== Interferon-stimulated gene 20 kDa protein (Isg20) in Mus musculus ==

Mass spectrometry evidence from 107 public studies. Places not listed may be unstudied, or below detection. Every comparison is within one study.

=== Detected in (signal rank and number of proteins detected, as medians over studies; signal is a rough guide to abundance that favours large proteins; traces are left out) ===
blood myeloid cells; no. 780 of 6000 (1 study)
reticulocytes; no. 530 of 2000 (1 study)
cortical thymic epithelial cells; no. 920 of 2900 (1 study)
bone marrow; no. 1700 of 7600 (2 studies, 1600 to 1800)
cytotoxic T cells; no. 1800 of 6600 (5 studies, 1400 to 1800)
femur; no. 1700 of 6200 (1 study)
forearm bone; no. 1900 of 6400 (1 study)
pelvis; no. 1900 of 6100 (1 study)
lung neutrophils; no. 1600 of 4200 (1 study)
spleen; no. 2200 of 7500 (9 studies, middle half 1500 to 3000)
Th2 cells; no. 2100 of 7100 (1 study)
naive CD4+ T cells; no. 1700 of 4200 (2 studies, 1200 to 2200)
thymus; no. 2400 of 7900 (2 studies, 1400 to 3300)
small cell lung cancer cells; no. 2000 of 5700 (1 study)
calvaria; no. 1900 of 4600 (1 study)
activated CD4+ T cells; no. 2000 of 4400 (1 study)
CD4+ T cells; no. 2600 of 7100 (7 studies, 1100 to 4400)
spinal cord macrophages; no. 2800 of 8400 (1 study)
ML-1 cells; no. 2600 of 7000 (1 study)
T-cell blasts; no. 2100 of 4100 (1 study)
T cells; no. 2500 of 6100 (3 studies, 1700 to 2800)
CD8+ T cells; no. 2700 of 6600 (7 studies, 1900 to 3200)
sublingual gland; no. 2100 of 3900 (1 study)
pancreatic islets; no. 3400 of 8500 (2 studies, 3000 to 3900)
liver sinusoidal endothelial cells; no. 3000 of 6500 (1 study)
synovial fluid cells; no. 2200 of 3100 (1 study)
preMegE bone marrow progenitors; no. 2500 of 4200 (1 study)
spleen T cells; no. 2300 of 3300 (1 study)
lung tumor; no. 3000 of 5500 (1 study)
spleen B cells; no. 3200 of 5900 (2 studies, 2900 to 3400)
colon epithelial cells; no. 3700 of 7700 (1 study)
bone marrow-derived macrophages; no. 3400 of 6400 (4 studies, 2600 to 4600)
B cells; no. 3500 of 6800 (2 studies, 2700 to 4300)
iKras PDAC cells; no. 3100 of 5100 (1 study)
colon; no. 4100 of 8800 (3 studies, 4000 to 5100)
lung adenocarcinoma cells; no. 3300 of 5500 (1 study)
preCFU-E bone marrow progenitors; no. 2900 of 4400 (1 study)
γδT17 cells; no. 3500 of 6100 (1 study)
brown adipose tissue; no. 3300 of 5300 (1 study)
activated B cells; no. 4300 of 7800 (2 studies, 4200 to 4300)
pericytes; no. 3400 of 5000 (1 study)
pancreas; no. 4400 of 7400 (2 studies, 4100 to 4600)
LM3 cells; no. 3900 of 5800 (1 study)
Hepa 1-6 cells; no. 4100 of 6100 (2 studies, 3100 to 5100)
NIH-3T3 cells; no. 4300 of 6800 (1 study)
pancreatic cancer cells; no. 4500 of 7100 (1 study)
lung; no. 4700 of 7400 (6 studies, 2900 to 5300)
embryonic fibroblasts; no. 4800 of 7300 (4 studies, 4100 to 5500)
kidney glomerulus; no. 6100 of 8800 (1 study)

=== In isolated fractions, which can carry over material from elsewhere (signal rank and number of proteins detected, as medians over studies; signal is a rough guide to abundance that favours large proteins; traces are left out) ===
brain microvessels, microvascular fragments; no. 2700 of 9100 (1 study)

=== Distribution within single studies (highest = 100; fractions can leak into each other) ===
spleen 100, bone marrow 73, lung 22, large intestine 11

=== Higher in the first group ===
splenic follicular B cells from mice, sorted and activated in culture with anti-IgM and IL-4 for 24 h | Myc knockout vs control | 1.8× (n=3)
primary B cells from mouse lymph nodes, activated in culture | LPS + IL-4 stimulation vs naive | 5.2× (n=3)
CD19+ B cells sorted from lymph nodes of adult C57BL/6 mice | LPS and IL-4 (24 h) vs naive | 3.5× (n=3)
splenic CD23+ B cells from mice, purified and stimulated in vitro | TLR9 ligand added vs none, in Rock1 knockout B cells stimulated with anti-IgM and anti-CD40 | 1.3× (n=4)
bone marrow-derived macrophages from mice | LPS (6 h) vs untreated, wild type | 15× (n=3)
bone marrow-derived macrophages from mice | LPS (24 h) vs untreated, wild type | 43× (n=3)
bone marrow-derived macrophages from mice | LPS (48 h) vs untreated, wild type | 18× (n=3)
bone marrow-derived macrophages differentiated in vitro with M-CSF from C57BL/6J mice | LPS (10 ng/ml, 24 h) vs untreated | 8.2× (n=4)
20,000×g organelle pellet of bone marrow-derived macrophages from mice | Spg11 knockout vs wild type, both after LPS priming and intracellular LPS | 1.7× (n=4)
cultured Kras-driven mouse cancer cells (PMXS vector control line) | 24 h starvation vs untreated | 1.4× (n=3)
immortalized adult-derived mouse microglial (IMG) cells | LPS (24 h) vs untreated, in wild type cells | 33× (n=3)
immortalized bone marrow-derived macrophages (iBMDMs) from mouse | LPS (200 ng/ml, 8 h) vs untreated | 2.1× (n=4)
immortalised bone marrow-derived macrophages (iBMDM) from mice, control sgRNA | LPS (12 h) vs untreated | 2.3× (n=4)
immortalized bone-marrow-derived macrophages from mice | Pam3CSK4 (100 ng/mL, 6 h) vs untreated | 4.4× (n=3)
immortalized bone-marrow-derived macrophages from mice | extracellular Kdo2-lipid A (1 ng/mL, 24 h) vs untreated | 8.3× (n=3)
immortalized bone-marrow-derived macrophages from mice | transfected Kdo2-lipid A (1 ng/mL, 24 h) vs untreated | 3.7× (n=3)
immortalized bone-marrow-derived macrophages from mice | Pam3CSK4 priming then transfected Kdo2-lipid A vs untreated | 19× (n=3)
mouse kidney medullary (KM) cells | ethanol vs untreated, in wild-type cells | quantified only in WT EtOH (n=3)
liver of mice | CDAHFD vs regular chow | 2.1× (n=6)
macrophages differentiated in culture from mouse Hoxb8 progenitors with M-CSF | LPS (100 ng/ml, 24 h) vs untrained | quantified only in LPS (n=4)
macrophages differentiated in culture from mouse Hoxb8 progenitors with M-CSF | poly(I:C) (10 µg/ml, 24 h) vs untrained | quantified only in poly(I:C) (n=4)
FACS-sorted microglia from brains of adult C57BL/6 mice | human P301L tau AAV vs control AAV, without prior alcohol | 1.7× (n=15)
MutuDC dendritic cell line from mouse | CpG vs mock | 32× (n=3)
pancreas of mice | cerulein-induced acute pancreatitis vs sham | 3.5× (n=6)
mouse RAW264.7 macrophage cell line | IFN-γ and LPS (24 h) vs untreated | 19× (n=3, technical repeats)
phagosomes isolated from RAW264.7 mouse macrophages | IFN-γ activation vs resting | 91× (n=3)
RAW264.7-Dox-Cas9 mouse macrophage cells with Cas9 induced by doxycycline | LPS vs untreated, in ROSA control knockout cells | 27× (n=3)
mouse RAW 264.7 macrophage cells | LPS (24 h) vs untreated | 7.1× (n=3)

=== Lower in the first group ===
primary B cells from mouse lymph nodes | activated vs naive | 7.5× (n=3)
B cells purified from lymph nodes of adult C57BL/6 mice | anti-CD40 (40 h) vs naive | 2.2× (n=3)
B cells purified from lymph nodes of adult C57BL/6 mice | anti-IgM (40 h) vs naive | 6.6× (n=3)
B cells purified from lymph nodes of adult C57BL/6 mice | anti-IgM + anti-CD40 (40 h) vs naive | 6.4× (n=3)
B cells purified from lymph nodes of adult C57BL/6 mice | anti-IgM + anti-CD40 + IL-4 (40 h) vs naive | 2.4× (n=3)
B cells purified from lymph nodes of adult C57BL/6 mice | anti-IgM + IL-4 (40 h) vs naive | 1.5× (n=3)
tibial bone marrow of adult male C57BL/6JCrl mice | adenine-induced chronic kidney disease vs control diet, both vehicle-treated | 1.6× (n=5)
membrane fraction of bone marrow cells from INR leukemic mice co-cultured with bone marrow endothelial cells | Compound 27 Elovl1 inhibitor (7 days) vs vehicle | 2.6× (n=3)
bone marrow-derived macrophages differentiated in vitro with M-CSF from C57BL/6J mice | LPS plus dexamethasone vs LPS alone (24 h) | 2.3× (n=4)
primary CD4+ T cells from mice transduced with an empty vector | CD3/CD28 activation for 48 h vs non-stimulated, empty vector | 2.5× (n=4)
CD8+ T cells from wild-type mice | CD3/CD28 stimulation for 48 h vs not stimulated, Foxk1 knockout | 3.2× (n=4)
in vitro activated cytotoxic T lymphocytes from mouse, maintained in IL-2 | Usp30 knockout vs wild type, IL-2 maintained | 1.8× (n=4)
in vitro activated cytotoxic T lymphocytes from mouse, maintained in IL-2 | Usp30 knockout vs wild type, both restimulated with anti-CD3 for 4.5 h | 1.7× (n=4)
in vitro activated cytotoxic T lymphocytes from mouse, maintained in IL-2 | Usp30 knockout vs wild type, both restimulated with anti-CD3 for 4.5 h plus cycloheximide | 1.7× (n=4)
medium conditioned for 24 h by gonadal white adipose tissue adipocytes from high-fat-diet-fed mice | medium from Atg7 knockout adipocytes vs medium from wild type adipocytes, both on high-fat diet | 8.1× (n=4)
immortalized adult-derived mouse microglial (IMG) cells | Kdm5b knockout pool vs wild type, both with LPS for 24 h | 3.3× (n=3)
immortalized bone-marrow-derived macrophages from mice | extracellular lipid IVa vs extracellular Kdo2-lipid A (1 ng/mL, 24 h) | 7× (n=3)
naive CD4+ T cells purified from spleens of mice | 24 h activation with anti-CD3/CD28 vs resting, young mice | 1.8× (n=3)
RAW264.7-Dox-Cas9 mouse macrophage cells with Cas9 induced by doxycycline | Psmb7 knockout vs ROSA control knockout, both stimulated with LPS | 1.8× (n=3)
spleen of C57BL/6J mice | 4 weeks vs 1 week of age | 1.9× (n=10)
spleen of C57BL/6J mice | 8 weeks vs 4 weeks of age | 2.1× (n=10)
flow-sorted splenic CD4+ T cells from Plasmodium chabaudi-infected mice at day 6 of infection | activated (CD11a-positive) vs control (CD11a-negative) CD4+ T cells, in wild-type mice | 2× (n=3)
flow-sorted splenic CD4+ T cells from Plasmodium chabaudi-infected mice at day 6 of infection | activated (CD11a-positive) vs control (CD11a-negative) CD4+ T cells, in P2rx7 knockout mice | 1.6× (n=3)
subcutaneous white adipose tissue of male C57BL/6J mice | cold (5 °C) vs thermoneutral (30 °C), 3 weeks | 1.8× (n=5)

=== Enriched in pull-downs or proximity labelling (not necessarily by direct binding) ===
affinity pull-downs from cultured mouse cells | TBK1 pull-down vs GFP alone | quantified only in TBK1 bait (n=8)

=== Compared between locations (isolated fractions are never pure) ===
Mus musculus | cTECs vs mTECs | 1.9× higher (n=3)
Mus musculus nuclear extract | lung vs liver, ZT7 | 11× higher (n=3)
Mus musculus | pDC vs cDC2 | 4.4× lower (n=4)
Mus musculus T-cell blasts | exosomes vs parental cell lysate | 2.5× higher (n=3)